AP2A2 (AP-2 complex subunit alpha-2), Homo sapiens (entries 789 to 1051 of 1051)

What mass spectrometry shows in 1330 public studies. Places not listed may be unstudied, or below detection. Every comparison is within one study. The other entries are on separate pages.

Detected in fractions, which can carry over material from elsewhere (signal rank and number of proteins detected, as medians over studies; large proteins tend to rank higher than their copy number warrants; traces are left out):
- engineered vascular tissue, ECM-enriched extract (guanidine): no. 340 of 7800 (1 study)
- iPSC-derived cortical neurons, insoluble fraction: no. 220 of 3200 (1 study)
- LAPC-4 cells, extracellular vesicles: no. 300 of 5600 (1 study)
- angular gyrus, sarkosyl-insoluble fraction: no. 340 of 7500 (1 study)
- middle frontal gyrus, membranes: no. 170 of 1700 (1 study)
- monocyte-derived macrophages, cell surface: no. 130 of 890 (1 study)
- cerebral cortex, synaptoneurosomes: no. 330 of 5400 (1 study)
- ARPE-19 cells, early endosomes: no. 240 of 2600 (1 study)
- HEK293T cells, gel filtration complex fractions: no. 190 of 1500 (1 study)
- white matter, extracellular vesicles: no. 290 of 3500 (1 study)
- BJ fibroblasts, protein aggregates: no. 190 of 1500 (1 study)
- HIPEC cells, extracellular vesicles: no. 240 of 2200 (1 study)
- A549 cells, early endosomes (Homo sapiens with Influenza A virus): no. 450 of 7400 (1 study)
- IMR-90 cells, insoluble fraction: no. 440 of 7300 (1 study)
- HIPEC cells, extracellular vesicles (Homo sapiens with Human betaherpesvirus 5): no. 280 of 2300 (1 study)
- brain, extracellular matrix: no. 210 of 1200 (1 study)
- kidney tubulointerstitium, extracellular matrix-enriched fraction: no. 250 of 1500 (1 study)
- spinal cord, synaptoneurosomes: no. 470 of 5500 (1 study)
- substantia nigra pars compacta, neuromelanin granules: no. 220 of 1200 (1 study)
- pancreatic cancer cell lines, nucleus: no. 340 of 2800 (1 study)
- fibroblasts, organelles (Homo sapiens with Murine respirovirus): no. 540 of 6700 (1 study)
- engineered vascular tissue, soluble extract: no. 600 of 8100 (1 study)
- fibroblasts, organelles: no. 550 of 6700 (1 study)
- PC-3 cells, membranes: no. 480 of 4600 (1 study)
- liver, microsomes: no. 470 of 3800 (1 study)
- brain microvascular endothelial cells, extracellular vesicles: no. 400 of 2200 (2 studies, 380 to 420)
- frontal cortex, extracellular matrix: no. 260 of 900 (1 study)
- PNT2 cells, membranes: no. 480 of 3000 (1 study)
- metastatic melanoma tissue, extracellular vesicles: no. 680 of 6000 (1 study)
- Caco-2 cells, membranes: no. 450 of 2600 (1 study)
- brain, total lysate: no. 290 of 1100 (1 study)
- MIA PaCa-2 cells, membranes: no. 420 of 2300 (1 study)
- liver, low-speed pellet: no. 530 of 3600 (1 study)
- IMR-5 cells, plasma membrane: no. 600 of 4500 (1 study)
- retinal pigment epithelium, mitochondria-enriched fraction: no. 570 of 4100 (1 study)
- retina, extracellular vesicles: no. 320 of 1300 (1 study)
- frontal cortex, aggregate-depleted supernatant: no. 350 of 1500 (1 study)
- HepG2 cells, mitochondria: no. 390 of 1700 (1 study)
- Ewing sarcoma xenograft tumors, plasma membrane (Homo sapiens with Mus musculus): no. 420 of 1800 (1 study)
- HEK293 cells, polysome fractions 9-10: no. 530 of 2900 (1 study)
- virions (Human betaherpesvirus 5 with Homo sapiens): no. 530 of 2800 (1 study)
- fetal cortex cerebroids, soluble ECM fraction: no. 540 of 2800 (1 study)
- SK-N-BE(2)-C cells, plasma membrane: no. 710 of 4900 (1 study)
- foreskin fibroblasts, nucleus: no. 680 of 4500 (1 study)
- naive pluripotent stem cells, chromatin: no. 770 of 5600 (1 study)
- A549 cells, late endosomes (Homo sapiens with Influenza A virus): no. 880 of 7200 (1 study)
- Jurkat cells, extracellular vesicles: no. 710 of 4100 (2 studies, 380 to 1000)
- C-33 A cells, cytoplasm: no. 530 of 2300 (1 study)
- neuroblastoma xenograft, plasma membrane: no. 730 of 4300 (1 study)
- MDS-L cells, nucleus: no. 570 of 2400 (1 study)
- glioblastoma cells, mitochondria-associated membranes: no. 1000 of 7500 (1 study)
- HCT116 cells, membranes: no. 710 of 3800 (1 study)
- breast adipose tissue, extracellular vesicles: no. 550 of 2300 (1 study)
- NB-EBC1 cells, plasma membrane: no. 830 of 5000 (1 study)
- PANC-1 cells, culture medium: no. 630 of 2800 (1 study)
- brain white matter, myelin: no. 800 of 4600 (1 study)
- K562 cells, lysosomes: no. 720 of 3700 (1 study)
- amniotic fluid, extracellular vesicles: no. 760 of 4100 (2 studies, 660 to 860)
- NLF cells, plasma membrane: no. 790 of 4300 (1 study)
- HCT116 cells, nucleus: no. 830 of 4700 (1 study)
- retina, lysis buffer extract: no. 810 of 4400 (1 study)
- iPSC-derived cardiac fibroblast matrix, decellularized extracellular matrix: no. 940 of 5700 (1 study)
- HEK293T cells, microsomes: no. 1000 of 6400 (1 study)
- fibroblasts, nucleus: no. 1000 of 6600 (1 study)
- PANC-1 cells, extracellular vesicles: no. 630 of 2500 (1 study)
- HEK293 cells, nucleoplasm: no. 800 of 4000 (1 study)
- ARPE-19 cells, late endosomes: no. 620 of 2400 (1 study)
- glomerulus, cellular fraction: no. 600 of 2300 (1 study)
- HEK293T cells, lysosomes: no. 690 of 2700 (1 study)
- SK-BR-3 cells, membranes: no. 660 of 2500 (1 study)
- trophectoderm stem cells, extracellular vesicles: no. 630 of 2300 (1 study)
- HUVEC, culture medium: no. 740 of 3100 (1 study)
- kidney tubulointerstitium, cellular fraction: no. 600 of 2000 (1 study)
- fibroblasts, nucleus (Homo sapiens with Murine respirovirus): no. 1100 of 6600 (1 study)
- NCCIT cells, membranes: no. 780 of 3400 (1 study)
- NBL-S cells, plasma membrane: no. 960 of 4800 (1 study)
- HEK293 cells, mitochondria: no. 1000 of 5200 (4 studies, 790 to 1500)
- iPSC-derived astrocytes, extracellular vesicles: no. 840 of 3600 (1 study)
- MIA PaCa-2 cells, culture medium: no. 710 of 2600 (2 studies, 700 to 720)
- BLaER1 cells, chromatin: no. 970 of 4800 (1 study)
- myoblasts, membranes: no. 800 of 3000 (1 study)
- LNCaP cells, extracellular vesicles: no. 920 of 3800 (1 study)
- BEAS-2B cells, nucleus: no. 910 of 3600 (1 study)
- NGP cells, plasma membrane: no. 1100 of 5500 (1 study)
- iPSC-derived astrocytes, culture medium: no. 880 of 3100 (1 study)
- iPSC-derived astrocytes, extracellular vesicles (Homo sapiens with JC polyomavirus): no. 950 of 3600 (1 study)
- SH-SY5Y cells, plasma membrane: no. 1100 of 4600 (1 study)
- ASC52telo cells, extracellular vesicles: no. 990 of 3700 (1 study)
- HEK293F cells, cytoplasm: no. 1300 of 5700 (1 study)
- nasal epithelial cells, mucus: no. 1100 of 4000 (1 study)
- bronchial epithelial cells, mucus: no. 1100 of 4000 (1 study)
- hippocampus, RIPA buffer extract: no. 1100 of 4200 (1 study)
- hippocampus, lysis buffer extract: no. 1200 of 4300 (1 study)
- rhabdomyosarcoma cells, membranes: no. 1200 of 4500 (1 study)
- fibroblasts, cytosol: no. 1400 of 6100 (1 study)
- fibroblasts, cytosol (Homo sapiens with Murine respirovirus): no. 1500 of 5900 (1 study)
- HEK293F cells, nucleus: no. 1400 of 5100 (1 study)
- RPE1 cells, chromatin: no. 1400 of 4600 (1 study)
- foreskin fibroblasts, cytoplasm: no. 1600 of 5900 (1 study)

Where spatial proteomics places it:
- plasma membrane: MRC-5 cells, fibroblasts, NCI-H322 cells, SGBS preadipocytes

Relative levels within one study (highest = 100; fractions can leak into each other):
- thyroid cancer cells 100, biliary tract cancer cell lines 78, kidney cancer cell lines 73, central nervous system cancer cell lines 69, down to haematopoietic and lymphoid cancer cell lines 38
- PC-3 cells 100, RERF-LC-KJ cells 26, ABC-1 cells 3
- hCMEC/D3 cells plasma membrane 100, hCMEC/D3 cells crude membranes 54, HBMEC/ciB cells plasma membrane 49, HBMEC/ciB cells crude membranes 29
- BT-20 cells 100, MDA-MB-157 cells 82, HCC1419 cells 74, CAL-51 cells 72, down to HCC38 cells 48
- HCC2157 cells 100, MDA-MB-231 cells 85, HCC1599 cells 74, BT-549 cells 68, down to HCC1937 cells 55
- foreskin fibroblasts 100, embryoid bodies 67, induced pluripotent stem cells 47
- ME-1 cells 100, RS4;11 cells 93, MM6 cells 83, Mono-Mac-6 cells 80, down to HL-60 cells 26
- RPMI-7951 cells 100, SK-MEL-3 cells 90, A375 cells 56, G-361 cells 52, down to SH-4 cells 40
- embryonic stem cells 100, foreskin fibroblasts 88, 2102Ep cells 24
- fractions of trophectoderm stem cells: extracellular vesicles 100, nanovesicles 59, whole 46
- stromal vascular fraction 100, white adipose tissue 49, adipocytes 29
- RPE1 cells 100, HEK293T cells 68, HCT116 cells 58, U2OS cells 46
- SNU-182 cells 100, Hep3B cells 87, HepG2 cells 79, SNU-387 cells 75, down to Huh7 cells 38
- BLM cells 100, SK-MEL-147 cells 72, A431 cells 71, NCI-H2030 cells 70, down to K562 cells 34
- Panc 10.05 cells 100, PANC-1 cells 99, MIA PaCa-2 cells 93, AsPC-1 cells 69, down to SW1990 cells 57
- A549 cells 100, GAMG cells 39, HepG2 cells 32, LNCaP cells 31, down to U2OS cells 5
- SNU-182 cells 100, Hep3B cells 87, PH5CM-LTb1 cells 87, PH5CH-LTm cells 81, down to Huh7 cells 39
- IGROV1 cells 100, SK-OV-3 cells 93, KURAMOCHI cells 65, OVSAHO cells 43, down to CaOV3 cells 26
- fractions of DiFi cells: extracellular vesicles 100, heavy extracellular vesicles 9
- fractions of HEK293T cells: microsomes 100, whole 68, REEP5-positive ER membrane vesicles 47
- fractions of MDA-MB-231 cells: motile vesicles 100, blebbisomes 71, large extracellular vesicles 58, small extracellular vesicles 42

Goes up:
- 6 Gy irradiation (48 h) vs untreated, in PBRM1 knockout cells [human 1BR3-hTERT immortalized fibroblasts]: 1.3x (n=2)
- hESC-macrophage engraftment vs no macrophages, day 3 [engineered cardiac microtissues from human embryonic stem cell-derived cardiomyocytes and fibroblasts]: 1.8x (n=7)
- day 120 vs day 0 of differentiation [human cerebral organoids derived from stem cells]: 1.4x (n=4)
- neurons vs neural progenitor cells [cortical neurons differentiated from human induced pluripotent stem cells vs neural progenitor cells differentiated from human induced pluripotent stem cells]: 2.5x (n=6)
- cortical organoids (IDMA medium) vs undifferentiated iPSCs [10-week cortical organoids differentiated from human induced pluripotent stem cells vs human induced pluripotent stem cells (UCLiOO017-A-1 line)]: 9.5x (n=3)
- cortical organoids (BrainPhys medium) vs undifferentiated iPSCs [10-week cortical organoids differentiated from human induced pluripotent stem cells vs human induced pluripotent stem cells (UCLiOO017-A-1 line)]: 8.1x (n=3)
- 14 days of differentiation (PBS) vs undifferentiated [human neural stem cells differentiated in culture for 14 days vs human neural stem cells in culture]: 1.7x (n=3)
- 30 days of differentiation vs undifferentiated stem cells [human neocortex-derived neuroepithelial stem cell cultures]: 1.6x (n=3)
- 60 days of differentiation vs undifferentiated stem cells [human neocortex-derived neuroepithelial stem cell cultures]: 2.3x (n=3)
- 90 days of differentiation vs undifferentiated stem cells [human neocortex-derived neuroepithelial stem cell cultures]: 2.5x (n=3)
- embryoid bodies vs iPSCs [embryoid bodies differentiated from human hi12 iPSCs vs human hi12 induced pluripotent stem cells]: 1.4x (n=3)
- embryoid body differentiation vs undifferentiated stem cells [embryoid bodies differentiated from human HS980 embryonic stem cells vs human HS980 embryonic stem cells]: 1.4x (n=3)
- gefitinib-resistant HCC827/GR vs parental HCC827 [human HCC827 lung adenocarcinoma cells]: 1.8x (n=3)
- TSPAN3 overexpression vs CD63 overexpression [extracellular vesicles from human HEK-293T cells]: 2.1x (n=3)
- MG132 vs DMSO in cysteine-free medium [human HEK293T cells]: 1.7x (n=4)
- day 12 of hepatogenic differentiation vs day 0 undifferentiated [human induced pluripotent stem cells undergoing hepatogenic differentiation]: 1.9x (n=4)
- day 12 of HC3X differentiation vs day 0 undifferentiated [human induced pluripotent stem cells undergoing hepatogenic differentiation]: 2x (n=4)
- day 20 of HC3X differentiation vs day 0 undifferentiated [human induced pluripotent stem cells undergoing hepatogenic differentiation]: 2.1x (n=4)
- LYN knockout vs wild type [secreted proteins in serum-free conditioned medium of human HS-5 bone marrow stromal cells]: quantified only in LYN KO (n=3)
- induced hepatocytes vs iPSCs, both control [induced hepatocytes differentiated from human iPSCs in culture vs human induced pluripotent stem cells]: 2.6x (n=5)
- Ngn2-induced neurons (18 days) vs hiPSCs [human hiPSC-derived Ngn2-induced neurons vs human hiPSCs]: 2.9x (n=2)
- day 1 vs day 0 of neuronal differentiation [H9 human embryonic stem cells differentiating into induced neurons by NGN2 induction]: 1.3x (n=2)
- day 2 vs day 0 of neuronal differentiation [H9 human embryonic stem cells differentiating into induced neurons by NGN2 induction]: 1.9x (n=2)
- day 4 vs day 0 of neuronal differentiation [H9 human embryonic stem cells differentiating into induced neurons by NGN2 induction]: 2.2x (n=2)
- day 6 vs day 0 of neuronal differentiation [H9 human embryonic stem cells differentiating into induced neurons by NGN2 induction]: 2.2x (n=2); this study has 4 more such comparisons
- 9 days of differentiation vs undifferentiated iPSCs [human iPSC-derived NGN2-induced glial-free excitatory neurons (igNeurons) differentiated from iPSCs]: 4.8x (n=3)
- day 40 neurons vs undifferentiated iPSCs [human iPSC-derived NGN2-induced glial-free excitatory neurons (igNeurons) differentiated from iPSCs]: 6.5x (n=3)
- day 7 of neuronal induction vs undifferentiated iPSCs [human iPSC-derived cells carrying doxycycline-inducible NGN2, cultured feeder-free]: 2x (n=3)
- day 14 of neuronal induction vs undifferentiated iPSCs [human iPSC-derived cells carrying doxycycline-inducible NGN2, cultured feeder-free]: 2.3x (n=3)
- day 60 vs day 5 of maturation, wild type [human iPSC-derived cardiomyocytes]: 1.6x (n=3)
- day 60 vs day 5 of maturation, cTnC D65A mutant [human iPSC-derived cardiomyocytes]: 4x (n=3)
- iPSC-derived endothelial cells (day 21) vs undifferentiated iPSCs [human iPSC-derived endothelial cells vs human induced pluripotent stem cells]: 1.7x (n=3)
- day 17 of differentiation vs day 0 [human induced pluripotent stem cells differentiated into keratinocytes in culture]: 2.1x (n=5)
- day 3 of neuronal differentiation vs undifferentiated iPSCs [human KOLF2.1J iPSCs differentiated into neurons in culture]: 1.7x (n=5)
- day 7 of neuronal differentiation vs undifferentiated iPSCs [human KOLF2.1J iPSCs differentiated into neurons in culture]: 2.4x (n=5)
- day 10 of neuronal differentiation vs undifferentiated iPSCs [human KOLF2.1J iPSCs differentiated into neurons in culture]: 3.2x (n=5)
- day 14 of neuronal differentiation vs undifferentiated iPSCs [human KOLF2.1J iPSCs differentiated into neurons in culture]: 3.6x (n=5); this study has 2 more such comparisons
- day 3 vs day 0 of doxycycline-induced NGN3 differentiation [human NGN3-inducible iPSC-derived neurons (NGN3m line) differentiated in culture]: 1.8x (n=3)
- day 5 vs day 0 of doxycycline-induced NGN3 differentiation [human NGN3-inducible iPSC-derived neurons (NGN3m line) differentiated in culture]: 2.8x (n=3)
- day 13 of differentiation vs day 0 iPSCs [human Ff-I01 iPSCs differentiated into hepatocyte-like cells in 2D culture]: 1.6x (n=3)
- day 17 of differentiation vs day 0 iPSCs [human Ff-I01 iPSCs differentiated into hepatocyte-like cells in 2D culture]: 2.6x (n=2)
- day 21 of differentiation vs day 0 iPSCs [human Ff-I01 iPSCs differentiated into hepatocyte-like cells in 2D culture]: 2.1x (n=3)
- severe alcohol-related hepatitis vs healthy liver [RIPA-insoluble protein fraction of human liver tissue]: 2x (n=11)
- day 15 of differentiation vs day 0, wild type [human LUHMES cells differentiated towards neurons in culture]: 2.8x (n=3)
- classical Hodgkin lymphoma cells vs germinal centre B cells [laser-microdissected cells from FFPE lymph node tissue of a patient with composite lymphoma]: 2.9x (n=4, technical repeats)
- M2 macrophages vs monocytes [monocyte-derived myeloid cells from healthy human blood donors vs monocytes from healthy human blood donors]: 2x (n=3)
- M2a vs M1 polarization, both in 2D culture [human macrophages cultured on type I collagen]: 2.1x (n=2)
- palbociclib (7 days) vs DMSO, in serum-containing medium [human MDA-MB-231 breast cancer cells]: 1.7x (n=2)
- palbociclib (7 days) vs DMSO, serum-free medium for the last 24 h [human MDA-MB-231 breast cancer cells]: 1.6x (n=3)
- palbociclib (7 days) vs DMSO [serum-free culture medium of human MDA-MB-231 breast cancer cells]: 1.4x (n=3)
- M2a (M-CSF, then IL-4 and IL-13) vs M1 (GM-CSF, then LPS and IFN-γ) [primary human monocyte-derived macrophages differentiated in vitro from blood CD14+ monocytes]: 3.3x (n=4)
- M2c (M-CSF, then IL-10) vs M1 (GM-CSF, then LPS and IFN-γ) [primary human monocyte-derived macrophages differentiated in vitro from blood CD14+ monocytes]: 2.7x (n=4)
- day 21 neural stem cells vs day 0 iPSCs [3D neural stem cell spheroids derived from human SBAD2 iPSCs by neural induction vs human SBAD2 induced pluripotent stem cells]: 2.7x (n=5)
- day 3 vs day 0 of neuronal induction, 2D culture [human ReNcell neural stem cells differentiated into neurons]: 1.4x (n=2)
- day 8 vs day 0 of neuronal induction, 2D culture [human ReNcell neural stem cells differentiated into neurons]: 1.7x (n=2)
- day 18 vs day 0 of neuronal induction, 2D culture [human ReNcell neural stem cells differentiated into neurons]: 1.5x (n=2)
- day 3 vs day 0 of neuronal induction, 3D culture [human ReNcell neural stem cells differentiated into neurons]: 1.3x (n=2); this study has 2 more such comparisons
- retinoic acid (7 days) vs vehicle [human SH-SY5Y neuroblastoma cells]: 2.3x (n=3)
- retinoic acid in 10% FBS for 6 days vs undifferentiated [human SH-SY5Y neuroblastoma cells]: 1.6x (n=3)
- retinoic acid then retinoic acid plus TPA in 10% FBS for 6 days vs undifferentiated [human SH-SY5Y neuroblastoma cells]: 1.6x (n=3)
- retinoic acid in 3% FBS for 6 days vs undifferentiated [human SH-SY5Y neuroblastoma cells]: 1.7x (n=3)
- retinoic acid then retinoic acid plus TPA in 3% FBS for 6 days vs undifferentiated [human SH-SY5Y neuroblastoma cells]: 1.6x (n=3)
- 8 days vs 0 min of differentiation [human pluripotent stem cells differentiating into cerebral organoids]: 1.3x (n=4)
- TNF plus cycloheximide (24 h) vs before treatment [culture supernatant of human THP-1 cells]: 4.9x (n=4)
- PMA-differentiated M0 macrophages vs undifferentiated THP-1 monocytes [PMA-differentiated human THP-1 macrophages vs human THP-1 cells]: 1.9x (n=3)
- reconditioning with whole blood vs decellularized [tissue-engineered human veins]: 2.4x (n=15)

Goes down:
- 48 h after BCR stimulation vs before stimulation [primary chronic lymphocytic leukemia B cells from peripheral blood of patients, cultured ex vivo]: 1.6x (n=6)
- primary colorectal carcinoma vs normal adjacent mucosa [colon tissue of patients with metastatic colorectal cancer]: 2.4x (n=4)
- 3D bioreactor vs 2D plate culture, exomeres [conditioned medium of human DiFi colorectal cancer cells]: 11x (n=3)
- 3D bioreactor vs 2D plate culture, supermeres [conditioned medium of human DiFi colorectal cancer cells]: quantified only in Supermere 2D (n=3)
- 25 µM mitragynine (24 h) vs DMSO vehicle [human HT-29 colorectal adenocarcinoma cells]: 1.8x (n=5)
- iPSC 201B7 vs parental dermal fibroblasts [human induced pluripotent stem cells 201B7 vs human dermal fibroblasts HDF1388 in culture]: 3.1x (n=3)
- chronic BRAF-inhibitor resistant vs parental, both DMSO-treated [human K029A melanoma cells]: 1.5x (n=3)
- ATP6V1E1 knockdown vs non-targeting control [lysosomes isolated by Lyso-IP from human K562 CRISPRi cells (total lysosomal extract)]: 1.7x (n=3)
- imatinib-resistant ImR vs parental K562, both drug-free [human K562 chronic myeloid leukemia cells and their imatinib-resistant derivative ImR]: 1.3x (n=4)
- hepatocellular carcinoma tumor vs adjacent non-tumor tissue [liver tissue from patients with hepatocellular carcinoma]: 1.5x (n=124)
- liver metastasis vs normal adjacent colon mucosa [liver tissue of patients with metastatic colorectal cancer vs colon tissue of patients with metastatic colorectal cancer]: 2.5x (n=4)
- hepatocellular carcinoma tumor vs adjacent non-tumorous liver [immune cell-depleted cell pellets (tumor, hepatocyte and stromal cells) from liver tissue of patients with hepatocellular carcinoma]: 1.5x (n=29)
- CL1-5 cell line vs CL1-0 cell line [membrane proteins from human lung adenocarcinoma cell lines]: 3.7x (n=3)
- M1 polarization (LPS + IFN-gamma) vs M2 polarization (IL-4 + IL-13) [in vitro polarized macrophages derived from blood monocytes of healthy donors]: 3.3x (n=3)
- CAF-induced MDSC vs immature dendritic cells [monocyte-derived myeloid cells from healthy human blood donors]: 2.5x (n=3)
- leiomyosarcoma vs undifferentiated pleomorphic sarcoma [formalin-fixed paraffin-embedded soft tissue sarcoma tumours from patients]: 1.7x (n=10)
- periprosthetic joint infection vs non-infectious arthroplasty failure [sonicate fluid from arthroplasty components removed at revision surgery from people]: 2.9x (n=24)
- 32 °C vs 37 °C in CPSF6 knockdown cells [human U-2 OS osteosarcoma cells]: 1.8x (n=4)

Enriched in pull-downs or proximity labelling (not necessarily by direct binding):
- HA-SARS-CoV ORF9b pull-down vs control pull-down [anti-HA pull-downs from human A549 cells expressing HA-tagged viral proteins]: 12x (n=4)
- KRAS G12D PhastID pull-down vs no-bait control [PhastID proximity-labeling streptavidin pull-downs from human A549 cells]: 390x (n=3)
- TurboID-KCNK3 pull-down vs YFP or empty-vector control [streptavidin pull-downs of biotinylated proteins from human cells expressing TurboID constructs]: 2.4x (n=4)
- Sid bait pull-down vs resin without bait, untreated cells [Sid-bait resin pull-downs from human cultured cells]: quantified only in untreated, Sid (n=3)
- biotin labeling vs no biotin, both after bafilomycin A1 pretreatment [streptavidin pull-downs from human cells expressing miniTurbo-OPTN-GFP]: 20x (n=4)
- 2E7 antibody pull-down vs control IgG pull-down, both with in situ crosslinking [antibody pull-downs from live cultured human cells]: quantified only in 2E7 crosslinked (n=2)
- FLAG-ACAD11 pull-down vs empty vector control pull-down [anti-FLAG pull-downs from human HEK293 cells]: 3.3x (n=5)
- P44L HA-N-MYC pull-down vs control pull-down [anti-HA pull-downs from human HEK293 cells]: quantified only in P44L N-MYC (n=2)
- TurboID-CFTR WT pull-down vs non-transfected cells [streptavidin pull-downs of biotinylated proteins from human HEK293 cells]: 4.3x (n=4)
- GFP-TRIB2 pull-down vs GFP alone [anti-GFP pull-downs from human HEK293T cells transiently expressing GFP-fusion proteins]: quantified only in TRIB2 (n=3)
- FAM134C homodimer pull-down vs Venus fragments alone [anti-GFP pull-downs from human HEK293T cells transiently expressing split-Venus fragments]: quantified only in FAM134C homodimer (n=3)
- anti-AAK1 IP from wild-type vs AAK1 knockout cells [anti-AAK1 immunoprecipitates from human hTERT RPE1 cells]: 42x (n=4)
- anti-G9a pull-down vs control IgG pull-down [immunoprecipitates from human induced pluripotent stem cells]: quantified only in G9a IP (n=3, technical repeats)
- EV RNA-tagged pull-down vs control, 3 h co-incubation [RNA-binding protein pull-downs from human Jurkat T cells co-incubated with EVs from RBE cells]: 6.2x (n=3)
- EV RNA-tagged pull-down vs control, 5 h co-incubation [RNA-binding protein pull-downs from human Jurkat T cells co-incubated with EVs from RBE cells]: 4.5x (n=3)
- StcE E447D pull-down vs unenriched lysate [StcE E447D mucin pull-downs from human K562 leukemia cell lysate vs human K562 leukemia cell lysate]: 7.6x (n=3)
- AS25 monobody pull-down vs HA4 Y87A control monobody pull-down [streptavidin pull-downs with biotinylated monobodies from human K562 cell lysate]: quantified only in AS25 (n=3)
- HSP27 immunoprecipitation vs beads-only control [anti-HSP27 immunoprecipitations from human LNCaP prostate cancer cells]: 2.4x (n=3)
- endocytosed biotinylated capture vs control capture, hypoxia [streptavidin pull-downs from patient-derived glioblastoma culture U3047MG]: 4.3x (n=3)
- surface biotinylation pull-down vs non-biotinylated control [KMT2A-rearranged B-cell precursor acute lymphoblastic leukemia patient-derived xenograft cells isolated from spleens of NSG mice]: 4.5x (n=11)
- Flag-VHL pull-down vs control pull-down [anti-FLAG pull-downs from human RCC4 cells]: 3.4x (n=3)
- CDK11 pull-down vs rabbit IgG, OTS964-treated cells [pull-downs from nuclear and chromatin lysates of human THP-1 cells]: quantified only in CDK11 OTS964 (n=3)

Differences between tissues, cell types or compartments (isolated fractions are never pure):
- embryonal carcinoma cells vs foreskin fibroblasts [Homo sapiens]: 3.4x lower (n=3)
- late vs early endosomes, infected without amphotericin B [Homo sapiens A549 cells]: 2.1x lower (n=3)
- primary adipocytes vs stromal vascular fraction [Homo sapiens]: 3.4x lower (n=7)
- immune-enriched vs tumor-enriched cellular neighborhood [archival FFPE triple-negative breast cancer tissue, laser-microdissected cellular neighborhoods]: 2.7x higher (n=4)
- isolated cerebral vessels vs bulk cortical tissue [cortical brain tissue of healthy adult humans]: 2.8x lower (n=4)
- cultured fibroblasts vs cultured keratinocytes [Homo sapiens]: 1.8x higher (n=5)
- exomeres vs extracellular vesicle pellet, 3D culture [conditioned medium of human DiFi colorectal cancer cells]: 8.6x lower (n=3)
- supermeres vs extracellular vesicle pellet, 3D culture [conditioned medium of human DiFi colorectal cancer cells]: quantified only in EV pellet 3D (n=3)
- heavy EVs vs small EVs [conditioned medium of human DiFi colorectal cancer cells grown in a 3D hollow-fiber bioreactor]: 9.3x lower (n=4)
- non-vesicular fraction vs small EVs [conditioned medium of human DiFi colorectal cancer cells grown in a 3D hollow-fiber bioreactor]: quantified only in Small EVs (n=4)
- fibroblasts vs embryonic stem cells [Homo sapiens]: 2x higher (n=3)
- fibroblasts vs iPSCs [Homo sapiens]: 2.1x higher (n=3)
- foreskin fibroblasts vs H9 embryonic stem cells [Homo sapiens]: 1.4x higher (n=3)
- foreskin fibroblasts vs HS980 embryonic stem cells [Homo sapiens]: 1.4x higher (n=3)
- nuclear vs cytoplasmic fraction, mock-infected [Homo sapiens foreskin fibroblasts]: 3.3x higher (n=3)
- tumor cell regions vs cancer-associated fibroblast regions [Homo sapiens]: 1.6x lower (n=3)
- plasma membrane vs crude membrane in HBMEC/ciB cells [Homo sapiens HBMEC/ciB cells]: 1.6x higher (n=3)
- HBMEC/ciB vs hCMEC/D3 plasma membrane [Homo sapiens plasma membrane]: 2x lower (n=3)
- plasma membrane vs crude membrane in hCMEC/D3 cells [Homo sapiens hCMEC/D3 cells]: 1.8x higher (n=3)
- microsomes vs cell lysate [human HEK293T cells expressing cleavable epitope-tagged REEP5]: 1.4x higher (n=3)
- HUVECs vs iPSCs [Homo sapiens]: 1.5x higher (n=3)
- neurites vs somata, wild-type ZNF804A [Homo sapiens iPSC-derived cortical neurons]: 1.8x higher (n=5)
- 100,000 g pellet vs 10,000 g pellet [extracellular vesicles from conditioned medium of human Jurkat cells]: 1.9x lower (n=3)
- KURAMOCHI vs NIHOVCAR3 cells [Homo sapiens]: 2.2x higher (n=6)
- KURAMOCHI vs CAOV3 cells [Homo sapiens]: 2.4x higher (n=6)
- MCF-7 vs HEK293 cells [Homo sapiens]: 1.7x higher (n=3)
- MoVes vs small EVs [extracellular vesicles from human MDA-MB-231 breast cancer cells]: 2.4x higher (n=3)
- stroma vs tumor epithelium [Homo sapiens]: 1.6x higher (n=15)
- small extracellular vesicles vs cell lysate [human SW480 colorectal cancer cells]: 1.6x higher (n=3)
- small membrane-bound remnants vs cell lysate [human SW480 colorectal cancer cells]: 3.6x higher (n=3)
- small extracellular vesicles vs cell lysate [human SW620 colorectal cancer cells]: 2.6x higher (n=3)
- large extracellular vesicles vs cell lysate [human SW620 colorectal cancer cells]: 4x higher (n=3)
- small membrane-bound remnants vs cell lysate [human SW620 colorectal cancer cells]: 4.6x higher (n=3)
- extracellular vesicles vs whole cell lysate [Homo sapiens trophectoderm stem cells]: 2.2x higher (n=6)
- whole adipose tissue vs stromal vascular fraction [Homo sapiens]: 2x lower (n=7)
- white matter vs cortex in control brain [laser-microdissected formalin-fixed post-mortem human brain tissue]: 2.3x lower (n=3)